## T-complex protein 1 subunit theta (CCT8), Saccharomyces cerevisiae [P47079]

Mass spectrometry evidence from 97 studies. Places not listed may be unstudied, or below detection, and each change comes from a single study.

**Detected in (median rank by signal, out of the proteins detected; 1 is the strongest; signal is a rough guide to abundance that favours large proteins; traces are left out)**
cultured cells — rank 340 of 3000 (87 studies, middle half 280 to 490)
meiotic cells — rank 360 of 2600 (1 study)
colonies — rank 830 of 2500 (1 study)

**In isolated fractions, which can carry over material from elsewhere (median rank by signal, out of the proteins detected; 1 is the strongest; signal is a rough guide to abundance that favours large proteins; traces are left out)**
cultured cells, carbonate-washed membranes — rank 140 of 2900 (1 study)
cultured cells, ER membranes, Rtn1 immunoisolation — rank 150 of 2300 (1 study)
cultured cells, ribosomes — rank 140 of 1900 (1 study)
cultured cells, insoluble fraction — rank 220 of 3000 (2 studies, 180 to 260)
cultured cells, crude membranes — rank 260 of 3500 (1 study)
cultured cells, ER membranes, Elo3 immunoisolation — rank 210 of 2100 (1 study)
cultured cells, chromatin — rank 330 of 4300 (2 studies, 310 to 340)
cultured cells, soluble fraction — rank 350 of 2700 (3 studies, 300 to 380)
cultured cells, polysome fraction F3 — rank 200 of 840 (1 study)
cultured cells, polysome fraction F2 (disomes) — rank 220 of 920 (1 study)
cultured cells, heavy polysome fraction F5 — rank 190 of 680 (1 study)
cultured cells, polysome fraction F4 — rank 210 of 810 (1 study)
cultured cells, cytosol — rank 410 of 2600 (1 study)
cultured cells, monosome fraction F1 — rank 260 of 1000 (1 study)
cultured cells, 78,000 g pellet — rank 450 of 2800 (1 study)
cultured cells, vacuolar membrane — rank 450 of 2600 (1 study)
cultured cells, 24,000 g pellet — rank 620 of 3400 (1 study)
cultured cells, nucleus — rank 670 of 3400 (2 studies, 460 to 890)
cultured cells, mitochondria — rank 730 of 3500 (2 studies, 500 to 960)
cultured cells, 12,000 g pellet — rank 800 of 3600 (1 study)
cultured cells, 1,000 g pellet — rank 1000 of 3900 (1 study)
cultured cells, 6,000 g pellet — rank 1100 of 4000 (1 study)
cultured cells, 3,000 g pellet — rank 1100 of 3900 (1 study)

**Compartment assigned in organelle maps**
cytosol — yeast cells

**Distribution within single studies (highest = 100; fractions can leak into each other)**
fractions of cultured cells: 100 kDa filter retentate 100, 50 kDa filter retentate 35, 30 kDa filter retentate 34
fractions of cultured cells: cytosol 100, 78,000 g pellet 63, 24,000 g pellet 52, 1,000 g pellet 47, down to 6,000 g pellet 38

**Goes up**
nitrogen limitation (C/N 50) vs carbon limitation [Saccharomyces cerevisiae chemostat cultures at dilution rate 0.2 per hour]: 1.8x (n=2)
nitrogen limitation (C/N 115) vs carbon limitation [Saccharomyces cerevisiae chemostat cultures at dilution rate 0.2 per hour]: 2.1x (n=2)

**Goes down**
ethanol vs glucose as carbon source, wild type [Saccharomyces cerevisiae cells]: 1.5x (n=4)

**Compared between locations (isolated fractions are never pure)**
pellet vs supernatant fraction, unstressed [high-speed sedimentation fractions of cross-linked lysate of Saccharomyces cerevisiae cells expressing Myc-tagged Tpk3]: 2.3x lower (n=3)
Rtn1-isolated ER membranes vs whole cell lysate [Saccharomyces cerevisiae cells expressing Rtn1 bait grown in SCD complete medium]: 1.9x higher (n=3)